LOC100715002, MOB-like protein phocein, Cavia porcellus

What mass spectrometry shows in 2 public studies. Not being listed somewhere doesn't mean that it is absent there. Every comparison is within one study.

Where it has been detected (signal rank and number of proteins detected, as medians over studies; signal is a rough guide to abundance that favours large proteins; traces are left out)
- retina; no. 490 of 6600 (1 study)
- cochlea; no. 570 of 1300 (1 study)
- choroid; no. 2200 of 6700 (1 study)
- sclera; no. 2300 of 6100 (1 study)